## Arabidopsis thaliana ERF1-1 Eukaryotic peptide chain release factor subunit 1-1 [Q39097]

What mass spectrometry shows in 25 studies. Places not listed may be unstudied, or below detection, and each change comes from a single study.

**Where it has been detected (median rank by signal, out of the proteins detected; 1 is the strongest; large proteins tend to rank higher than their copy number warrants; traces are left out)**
• mature pollen  #690 of 3700 (1 study)
• seed  #920 of 4400 (2 studies, 730 to 1100)
• cell suspension culture  #1300 of 4800 (1 study)
• dry seed  #1100 of 2800 (1 study)
• seedling  #2000 of 6000 (6 studies, 770 to 3700)
• seedling (Arabidopsis thaliana with Actinacidiphila bryophytorum)  #1400 of 2400 (1 study)
• seedling (Arabidopsis thaliana with Actinacidiphila cocklensis)  #1400 of 2400 (1 study)
• whole plant  #2200 of 4800 (4 studies, 1800 to 6600)
• shoot  #2500 of 4100 (2 studies, 1900 to 3000)
• leaf epidermis  #2400 of 3700 (1 study)
• root  #3200 of 5700 (4 studies, 1100 to 5000)

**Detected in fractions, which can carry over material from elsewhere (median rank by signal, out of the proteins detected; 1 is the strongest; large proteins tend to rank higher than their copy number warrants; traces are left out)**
• seed, monosomes  #1200 of 6300 (1 study)

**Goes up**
• seeds of Arabidopsis thaliana accession Cvi-0 vs seeds of Arabidopsis thaliana accession Col-0; Cvi-0 vs Col-0, imbibed seeds, polysomal fraction: 2.6-fold (n=3)
• whole seedlings of Arabidopsis thaliana Col-0 grown 3 days in the dark; 24 h white light vs 0 h (etiolated): 2.8-fold (n=3)
• seedlings of Arabidopsis thaliana Col-0; 150 mM NaCl for 2 days vs untreated, in Col-0: 2.5-fold (n=3)
• whole Arabidopsis thaliana plants; var1-1 mutant vs wild type, under cold stress at 12 °C: 1.8-fold (n=3)
• shoots of 15-day-old Arabidopsis thaliana seedlings; ctu2 mutant vs wild type: 1.6-fold (n=6)

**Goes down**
• Arabidopsis thaliana Col-0 plants; carbon starvation vs control with carbon: 1.9-fold (n=4)
• Arabidopsis thaliana Col-0 plants; nitrogen starvation vs control with nitrogen: 1.6-fold (n=4)
• Arabidopsis thaliana plants; carbon starvation vs control with carbon, in atg8 nine-gene mutant: 1.7-fold (n=4)

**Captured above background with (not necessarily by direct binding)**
• streptavidin pull-downs from 10-day-old Arabidopsis thaliana seedlings; ACINUSΔRSB-TurboID vs TurboID-YFP control: quantified only in ACINUS ΔRSB-TurboID (n=3)